== AHSG, Alpha-2-HS-glycoprotein, Sus scrofa ==

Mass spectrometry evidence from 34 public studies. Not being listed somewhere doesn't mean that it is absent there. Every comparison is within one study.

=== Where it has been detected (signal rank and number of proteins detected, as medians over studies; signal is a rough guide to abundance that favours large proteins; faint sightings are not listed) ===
blood plasma [#32 of 1000 (1 study)]
longissimus dorsi muscle [#76 of 5100 (1 study)]
jejunum (Sus scrofa domesticus with Porcine epidemic diarrhea virus) [#39 of 1300 (1 study)]
cerebrospinal fluid [#35 of 740 (1 study)]
lung [#88 of 4200 (2 studies, 9 to 170)]
breast [#65 of 2200 (1 study)]
lung [#110 of 4600 (1 study)]
right atrium [#130 of 5200 (1 study)]
blood serum [#37 of 320 (1 study)]
left ventricle [#150 of 5000 (1 study)]
right ventricle [#160 of 5000 (1 study)]
lung upper lobe [#130 of 2900 (1 study)]
left atrium [#180 of 5200 (1 study)]
jejunum [#96 of 1300 (1 study)]
skeletal muscle [#75 of 780 (1 study)]
liver [#180 of 3700 (2 studies, 12 to 340)]
lung lower lobe [#180 of 3200 (1 study)]
ileum [#210 of 3300 (1 study)]
distal colon [#210 of 3200 (1 study)]
pancreas [#320 of 6500 (2 studies, 39 to 610)]
skeletal muscle [#190 of 1900 (2 studies, 160 to 220)]
artery [#210 of 2100 (1 study)]
heart [#240 of 2400 (1 study)]
pituitary gland [#420 of 6400 (1 study)]
cecum [#330 of 3500 (1 study)]
fermented sausage (Sus scrofa with Lactococcus lactis) [#250 of 1900 (1 study)]
heart left ventricle [#290 of 2400 (2 studies, 180 to 400)]
proximal colon [#380 of 3500 (1 study)]
stomach pylorus [#380 of 3000 (1 study)]
feces (microbial community with Sus scrofa domesticus) [#100 of 160 (1 study)]
granulosa cells [#640 of 4300 (1 study)]
airway leukocytes [#500 of 2400 (1 study)]
stomach fundus [#580 of 2400 (1 study)]
endometrium [#1000 of 5100 (1 study)]
heart [#600 of 1400 (1 study)]
kidney [#1300 of 3300 (1 study)]
jejunum [#1300 of 3500 (1 study)]
duodenum [#1600 of 3500 (1 study)]

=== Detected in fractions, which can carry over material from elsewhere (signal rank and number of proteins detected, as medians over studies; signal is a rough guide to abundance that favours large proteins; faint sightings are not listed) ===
kidney, cytosol [#41 of 1600 (1 study)]
blood serum, depleted of abundant proteins [#21 of 390 (1 study)]
blood plasma, depleted of abundant proteins [#31 of 620 (2 studies, 29 to 33)]
artery, decellularized extracellular matrix [#340 of 2400 (1 study)]
gastric parietal cells, stimulation-associated vesicles [#340 of 2400 (1 study)]
gastric parietal cells, tubulovesicles [#380 of 2400 (1 study)]
breast, decellularized extracellular matrix [#300 of 1300 (1 study)]
liver, cytosol [#360 of 1300 (1 study)]

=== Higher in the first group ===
PEDV infection vs uninfected control [jejunum of 7-day-old piglets]: 2-fold (n=7)
postnatal day 1 vs adult [liver microsomes of Göttingen minipigs]: 1.8-fold (n=4)
gestational day 108 vs adult [liver microsomes of Göttingen minipigs]: 4.3-fold (n=4)
born to hyperglycemic mothers vs born to normoglycemic mothers [liver of 3-day-old wild-type piglets]: 1.7-fold (n=9)

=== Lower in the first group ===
6 months vs 0 months old, large-body Lijiang pigs [longissimus dorsi muscle of large-body Lijiang pigs]: 5.1-fold (n=3)
6 months vs 0 months old, small-body Lijiang pigs [longissimus dorsi muscle of small-body Lijiang pigs]: 2.9-fold (n=3)